## Protein arginine N-methyltransferase 5 (PRMT5), Bos taurus [A7YW45]

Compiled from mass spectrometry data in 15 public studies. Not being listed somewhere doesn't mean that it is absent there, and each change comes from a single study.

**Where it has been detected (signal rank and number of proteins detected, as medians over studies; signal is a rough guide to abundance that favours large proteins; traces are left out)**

• MDBK cells — no. 430 of 3100 (1 study)
• MDBK cells (Bos taurus with Caprine alphaherpesvirus 1) — no. 460 of 3100 (1 study)
• myoblasts — no. 750 of 4800 (1 study)
• arcuate nucleus — no. 1000 of 4300 (1 study)
• 8-12 cell embryo — no. 740 of 1600 (1 study)
• submandibular gland — no. 1100 of 3100 (1 study)
• 4-6 cell embryo — no. 840 of 1600 (1 study)
• rumen epithelium — no. 1200 of 3000 (1 study)
• blastocyst — no. 1000 of 2200 (2 studies, 880 to 1100)
• kidney — no. 1800 of 5200 (1 study)
• endometrial epithelial cells — no. 1000 of 1700 (1 study)
• peripheral blood lymphocytes — no. 1100 of 1900 (1 study)
• sperm — no. 1100 of 2000 (2 studies, 560 to 1700)
• granulosa cells — no. 1900 of 4100 (1 study)
• anterior pituitary — no. 2000 of 3800 (1 study)
• testis — no. 2300 of 4400 (1 study)